Os02g0822300 (Os02g0822300 protein) in Oryza sativa

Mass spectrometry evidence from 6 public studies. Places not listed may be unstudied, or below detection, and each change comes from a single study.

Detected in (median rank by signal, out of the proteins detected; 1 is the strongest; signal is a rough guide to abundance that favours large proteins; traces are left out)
shoot (Oryza sativa with Rhizoctonia solani)	rank 790 of 4300 (1 study)
shoot	rank 800 of 4300 (1 study)
seed	rank 970 of 6000 (1 study)
leaf	rank 1200 of 7500 (3 studies, 950 to 1700)
cultured cells	rank 740 of 1900 (1 study)
seedling	rank 1200 of 4200 (1 study)

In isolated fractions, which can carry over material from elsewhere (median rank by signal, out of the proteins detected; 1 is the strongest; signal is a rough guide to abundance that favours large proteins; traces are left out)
shoot, extracellular vesicles	rank 830 of 3900 (1 study)
shoot, extracellular vesicles (Oryza sativa with Rhizoctonia solani)	rank 870 of 3300 (1 study)